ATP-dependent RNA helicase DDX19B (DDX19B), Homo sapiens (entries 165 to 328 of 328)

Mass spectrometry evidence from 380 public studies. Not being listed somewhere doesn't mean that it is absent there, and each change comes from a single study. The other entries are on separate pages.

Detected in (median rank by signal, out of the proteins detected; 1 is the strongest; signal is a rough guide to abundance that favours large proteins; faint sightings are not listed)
- Ramos cells — no. 3100 of 6600 (3 studies, 1400 to 4100)
- RKO cells — no. 3300 of 7100 (2 studies, 2400 to 4200)
- iPSC-derived neuronal cells — no. 3400 of 7600 (1 study)
- cancer cell lines — no. 3200 of 6600 (1 study)
- U1 cells (Homo sapiens with Human immunodeficiency virus 1) — no. 3200 of 6400 (1 study)
- GP2d cells — no. 3100 of 6200 (1 study)
- bone marrow plasma cells — no. 2500 of 3900 (1 study)
- HUVEC — no. 3500 of 7500 (4 studies, 2100 to 6300)
- lung endothelial cells — no. 3800 of 8500 (1 study)
- HEK293 cells — no. 3500 of 7500 (11 studies, middle half 1600 to 4300)
- prostate cancer cells — no. 4000 of 9600 (1 study)
- HepG2 cells — no. 3400 of 6700 (11 studies, middle half 2600 to 4100)
- U937 cells — no. 3400 of 6800 (2 studies, 2700 to 4200)
- endometrium — no. 2600 of 4000 (1 study)
- MDA-MB-231 cells — no. 3100 of 5700 (9 studies, middle half 1400 to 3200)
- tumor — no. 3300 of 6200 (1 study)
- BT-474 cells — no. 3300 of 6100 (3 studies, 2500 to 4000)
- monocyte-derived mature dendritic cells — no. 2600 of 3800 (1 study)
- 1BR3-hTERT cells — no. 3600 of 7400 (1 study)
- skin fibroblasts — no. 2900 of 4700 (4 studies, 880 to 5000)
- colorectal tumor — no. 3800 of 8000 (2 studies)
- umbilical vein endothelial cells — no. 3500 of 6500 (1 study)
- T47D cells — no. 3200 of 5600 (1 study)
- monocyte-derived mature dendritic cells (Homo sapiens with Human alphaherpesvirus 1) — no. 2700 of 3900 (1 study)
- H9 embryonic stem cells — no. 2900 of 4600 (1 study)
- Caco-2 cells (Homo sapiens with Severe acute respiratory syndrome coronavirus 2) — no. 3400 of 6100 (2 studies, 2900 to 3900)
- HEK293 Flp-In cells — no. 4000 of 8400 (1 study)
- cardiac endothelial cells — no. 4000 of 8400 (1 study)
- heart left ventricle — no. 3300 of 5600 (2 studies, 2100 to 4500)
- SK-BR-3 cells — no. 3300 of 5700 (2 studies, 3100 to 3600)
- skin tumor — no. 3600 of 6500 (1 study)
- HT-29 cells — no. 4300 of 9100 (3 studies, 3700 to 4900)
- DKFZ-BT40 cells — no. 3400 of 5600 (1 study)
- MV4-11 cells — no. 3800 of 6900 (2 studies, 2700 to 4800)
- PANC-1 cells — no. 4100 of 8200 (2 studies, 2900 to 5300)
- MCF7 and T47D cells — no. 3900 of 7400 (1 study)
- cancer-associated fibroblasts — no. 3700 of 6400 (1 study)
- MCF10A cells — no. 3900 of 7400 (3 studies, 3600 to 6000)
- foreskin fibroblasts — no. 3900 of 7200 (1 study)
- HCT116 cells — no. 3900 of 7400 (7 studies, 2300 to 5400)
- KMS-34 cells — no. 3100 of 4700 (1 study)
- RCC4 cells — no. 3700 of 6300 (1 study)
- dermal microvascular endothelial cells — no. 3800 of 6700 (2 studies)
- U251 cells — no. 3500 of 5400 (1 study)
- Calu-3 cells (Homo sapiens with Severe acute respiratory syndrome coronavirus 2) — no. 4100 of 7400 (3 studies, 3000 to 4800)
- DLD-1 cells — no. 4500 of 8900 (3 studies, 2500 to 5200)
- cortical organoids — no. 3300 of 4800 (1 study)
- MDA-MB-231-LM2 cells — no. 3600 of 5600 (1 study)
- iPSC-derived astrocytes — no. 4000 of 6900 (2 studies, 3600 to 4500)
- NALM-6 cells — no. 4400 of 8100 (1 study)
- SW620 cells — no. 4200 of 7300 (2 studies, 3200 to 5200)
- H1299 cells — no. 4200 of 7500 (2 studies, 3600 to 4800)
- AML blasts — no. 3700 of 5800 (2 studies, 3300 to 4100)
- GSC456 glioblastoma stem cells — no. 4100 of 7000 (1 study)
- SKOV3-IP1 cells — no. 3900 of 6300 (1 study)
- MEG-01 cells — no. 4200 of 7300 (2 studies, 3500 to 5000)
- mammary xenograft tumor (Homo sapiens with Mus musculus) — no. 4500 of 8100 (1 study)
- Huh7 cells (Homo sapiens with MERS coronavirus) — no. 4100 of 6900 (1 study)
- MCF-7 cells — no. 4200 of 6900 (8 studies, middle half 2700 to 4600)
- iPSC-derived cardiomyocytes — no. 4600 of 8600 (2 studies, 4200 to 5100)
- Ishikawa cells — no. 4100 of 6800 (1 study)
- SK-N-BE(2) cells — no. 4400 of 7600 (1 study)
- MIA PaCa-2 cells — no. 4200 of 6900 (4 studies, 2800 to 4500)
- SET-2 cells — no. 3900 of 5900 (1 study)
- SNU-C5 cells (Homo sapiens with Escherichia coli) — no. 4800 of 9100 (1 study)
- microglia — no. 4300 of 7200 (1 study)
- MDA-MB-468 cells — no. 4000 of 6200 (2 studies, 3500 to 4400)
- SNU-C5 cells — no. 4600 of 8000 (1 study)
- SW1990 cells — no. 4300 of 7000 (1 study)
- SUM159PT cells — no. 3900 of 5600 (1 study)
- peripheral blood mononuclear cells — no. 4000 of 5900 (1 study)
- NB4 cells — no. 4000 of 6000 (1 study)
- PSN1 cells — no. 4900 of 8900 (1 study)
- ovarian clear cell carcinoma cells — no. 4100 of 6100 (1 study)
- MEL202 R625G-DEG cells — no. 4700 of 7900 (1 study)
- SW1463 cells — no. 4900 of 8600 (1 study)
- lentoid bodies — no. 4900 of 8700 (1 study)
- iPSC-derived cardiac cells — no. 4400 of 6800 (1 study)
- head and neck squamous cell carcinoma tumor — no. 5100 of 9200 (1 study)
- skin organoid epidermis — no. 4600 of 7100 (1 study)
- A-498 cells — no. 4700 of 7400 (1 study)
- iPSC-derived neural cells — no. 5000 of 8300 (1 study)
- A375 cells — no. 5100 of 8600 (2 studies, 4700 to 5500)
- retinal pigment epithelium — no. 4700 of 7100 (1 study)
- Huh7 cells (Homo sapiens with SARS coronavirus) — no. 4500 of 6500 (1 study)
- neural progenitor cells — no. 4800 of 7500 (2 studies, 4700 to 5000)
- OPM-2 cells — no. 5200 of 8100 (1 study)
- 293T cells — no. 5000 of 7600 (1 study)
- 293T cells (Homo sapiens with Severe acute respiratory syndrome coronavirus 2) — no. 5000 of 7600 (1 study)
- colon organoids — no. 5000 of 7400 (1 study)
- WM239A cells — no. 5000 of 7200 (1 study)
- iPSC-derived astrocytes (Homo sapiens with JC polyomavirus) — no. 5200 of 7600 (1 study)
- COR-L24 cells — no. 5600 of 8500 (1 study)
- SW480 cells — no. 5700 of 8800 (2 studies, 5500 to 5900)
- TT cells — no. 5500 of 8100 (1 study)
- OCI-Ly1 cells — no. 5500 of 7900 (1 study)
- trophectoderm-like cells — no. 5700 of 8600 (1 study)
- T-REx-293 cells — no. 5900 of 8900 (1 study)
- BT-20 cells — no. 5600 of 8100 (1 study)

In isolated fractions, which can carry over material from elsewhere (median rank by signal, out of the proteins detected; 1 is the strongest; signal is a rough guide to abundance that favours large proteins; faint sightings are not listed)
- fibroblasts, cytosol — no. 560 of 6100 (1 study)
- fibroblasts, cytosol (Homo sapiens with Murine respirovirus) — no. 570 of 5900 (1 study)
- K562 cells, lysosomal insoluble fraction — no. 510 of 3600 (1 study)
- HEK293T cells, REEP5-positive ER membrane vesicles — no. 780 of 3700 (1 study)
- HEK293F cells, cytosol — no. 800 of 2900 (1 study)
- metastatic melanoma tissue, extracellular vesicles — no. 1200 of 6000 (1 study)
- HEK293T cells, microsomes — no. 1400 of 6400 (1 study)
- fibroblasts, organelles (Homo sapiens with Murine respirovirus) — no. 1500 of 6700 (1 study)
- HBEC34-KT cells, culture medium — no. 1400 of 5000 (1 study)
- fibroblasts, organelles — no. 1600 of 6700 (1 study)
- MDA-MB-231 cells, nucleus — no. 1300 of 4600 (1 study)
- iPSC-derived cardiac fibroblast matrix, decellularized extracellular matrix — no. 1500 of 5700 (1 study)
- fibroblasts, nucleus (Homo sapiens with Murine respirovirus) — no. 1900 of 6600 (1 study)
- fibroblasts, nucleus — no. 1900 of 6600 (1 study)

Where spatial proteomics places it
- nucleus — Flp-In 293 cells, MRC-5 cells, fibroblasts

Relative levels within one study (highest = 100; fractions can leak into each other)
- pleura cancer cell lines 100, kidney cancer cell lines 80, autonomic ganglia cancer cell lines 78, haematopoietic and lymphoid cancer cell lines 72, down to prostate cancer cell lines 45
- KOPN-8 cells cell surface 100, BEL-1 cells cell surface 38, REH cells cell surface 15
- COG-LL-394h cells 100, MN-60 cells 84, CCRF-SB cells 82, HAL-01 cells 81, down to P12-ICHIKAWA cells 25
- HPAC cells 100, MIA PaCa-2 cells 75, AsPC-1 cells 47, SW1990 cells 30, down to PANC-1 cells 14
- fractions of HEK293T cells: whole 100, microsomes 60, SEC61b-positive ER membrane vesicles 49

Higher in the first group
- SARS-CoV-2 infection (24 h) vs mock [human Calu-3 cells]: 1.9-fold (n=3)
- gefitinib-resistant HCC827/GR vs parental HCC827 [human HCC827 lung adenocarcinoma cells]: 2.1-fold (n=3)
- iPSC 201B7 vs parental dermal fibroblasts [human induced pluripotent stem cells 201B7 vs human dermal fibroblasts HDF1388 in culture]: 2.4-fold (n=3)
- chronic BRAF-inhibitor resistant vs parental, both DMSO-treated [human K029A melanoma cells]: 1.7-fold (n=3)
- ATP6V1E1 knockdown vs non-targeting control [lysosomes isolated by Lyso-IP from human K562 CRISPRi cells (total lysosomal extract)]: 1.3-fold (n=3)
- imatinib-resistant ImR vs parental K562, both drug-free [human K562 chronic myeloid leukemia cells and their imatinib-resistant derivative ImR]: 1.5-fold (n=4)
- lymphocyte-rich hepatocellular carcinoma vs adjacent normal tissue [formalin-fixed paraffin-embedded liver tissue from patients with hepatocellular carcinoma]: 2-fold (n=13)
- long-term estrogen-deprived (LTED) cells in their own estrogen-free medium vs parental cells in normal medium [human MCF7 breast cancer cells]: 1.8-fold (n=3)
- tamoxifen-resistant (TAMR) cells with 4-hydroxytamoxifen vs parental cells in normal medium [human MCF7 breast cancer cells]: 1.8-fold (n=3)
- long-term estrogen deprivation vs parental regular medium [human MCF7 breast cancer cells]: 1.6-fold (n=3)
- SW620 vs SW480 cells [human SW620 colorectal adenocarcinoma cells vs human SW480 colorectal adenocarcinoma cells]: 2.2-fold (n=3)

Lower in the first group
- HIV-1 and SARS-CoV-2 co-infection vs mock [primary human brain astrocytes cultured from healthy cortical tissue]: 2-fold (n=3)
- AAV5 triple transfection (72 h) vs mock transfection [human FreeStyle 293-F (HEK293) suspension cells]: 2.2-fold (n=3)
- chronic heat stress 39 °C for 1 day vs 37 °C, wild type [human HEK293T cells]: 2.3-fold (n=3)
- chronic heat stress 39 °C for 4 days vs 37 °C, wild type [human HEK293T cells]: 2.7-fold (n=3)
- chronic heat stress 39 °C for 4 days vs 37 °C, Hsp90α knockout [human HEK293T cells]: 3.2-fold (n=3)
- chronic heat stress 39 °C for 4 days vs 37 °C, Hsp90β knockout [human HEK293T cells]: 1.9-fold (n=3)
- NDUFB10 knockout vs wild type [human HEK293T cells]: 1.5-fold (n=3)
- MG132 vs DMSO in cysteine-free medium [human HEK293T cells]: 2-fold (n=4)
- MLN4924 vs DMSO in cysteine-free medium [human HEK293T cells]: 2-fold (n=4)
- replicative senescent vs proliferative [NP-40-insoluble fraction of human IMR90 lung fibroblasts]: 2-fold (n=4)
- replicative senescent vs proliferative, both ATP-supplemented [NP-40-soluble fraction of human IMR90 lung fibroblasts]: quantified only in Proliferative ATP (n=4)
- replicative senescence vs proliferative [human IMR90 lung fibroblasts]: 1.7-fold (n=4)
- replicative senescence vs proliferative, both treated with 8 uM Bortezomib for 4 h [human IMR90 lung fibroblasts]: 1.7-fold (n=4)
- day 6 vs day 0 of neuronal differentiation [H9 human embryonic stem cells differentiating into induced neurons by NGN2 induction]: 1.3-fold (n=2)
- lesional psoriasis skin vs healthy control skin [laser-microdissected inner epidermis (excluding stratum corneum) of human skin biopsies]: 1.6-fold (n=8)
- day 60 vs day 5 of maturation, cTnC D65A mutant [human iPSC-derived cardiomyocytes]: quantified only in D65A day 5 (n=3)
- day 7 of differentiation vs day 0 iPSCs [human Ff-I01 iPSCs differentiated into hepatocyte-like cells in 2D culture]: 3-fold (n=3)
- day 9 of differentiation vs day 0 iPSCs [human Ff-I01 iPSCs differentiated into hepatocyte-like cells in 2D culture]: 1.9-fold (n=3)
- day 11 of differentiation vs day 0 iPSCs [human Ff-I01 iPSCs differentiated into hepatocyte-like cells in 2D culture]: 2-fold (n=3)
- day 13 of differentiation vs day 0 iPSCs [human Ff-I01 iPSCs differentiated into hepatocyte-like cells in 2D culture]: 2.7-fold (n=3); this study has 2 more such comparisons
- differentiation day 4 (96 h) vs proliferating myoblasts (day -1) [immortalized human KM155C25 skeletal muscle satellite cells]: 1.3-fold (n=3)
- hepatocellular carcinoma tumor vs adjacent non-tumor tissue [liver tissue from patients with hepatocellular carcinoma]: 1.9-fold (n=124)
- day 59 duct-like organoids vs day 13 pancreatic progenitors [pancreatic cells differentiated in vitro from human embryonic stem cell line HUES8]: 1.5-fold (n=3)
- 500 nM brequinar (7 days) vs DMSO [human PaTu-8902 pancreatic cancer cells]: 1.5-fold (n=3)
- DON vs untreated [human U937 promonocytic cells]: 1.4-fold (n=3)
- DON plus prostratin vs untreated [human U937 promonocytic cells]: 1.4-fold (n=3)
- TBXT-inhibiting DARPin D4 vs control DARPin E3_5, both with non-targeting sgRNA [human UM-Chor1 chordoma cells expressing Cas9]: 1.6-fold (n=3)
- TBXT-inhibiting DARPin D4 vs control DARPin E3_5, both with IGFBP3 knockout [human UM-Chor1 chordoma cells expressing Cas9]: 2.2-fold (n=3)

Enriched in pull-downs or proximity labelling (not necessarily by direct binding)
- FLAG-Nup50 (aa 1-120) pull-down vs empty vector [anti-FLAG pull-downs from human HEK293T cells]: quantified only in FLAG-Nup50 1-120 (n=3)

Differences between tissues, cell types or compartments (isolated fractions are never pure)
- nucleus vs cytosol, resting cells [Homo sapiens CD4+ T cells]: 5.2-fold lower (n=3)
- membrane/organelle fraction vs cytosol, resting cells [Homo sapiens CD4+ T cells]: 4.9-fold lower (n=3)
- supermeres vs extracellular vesicle pellet, 2D culture [conditioned medium of human DiFi colorectal cancer cells]: quantified only in EV pellet 2D (n=3)
- microsomes vs cell lysate [human HEK293T cells expressing cleavable epitope-tagged REEP5]: 1.3-fold lower (n=3)
- microsomes vs cell lysate [human HEK293T cells expressing cleavable epitope-tagged SEC61b]: 1.7-fold lower (n=3)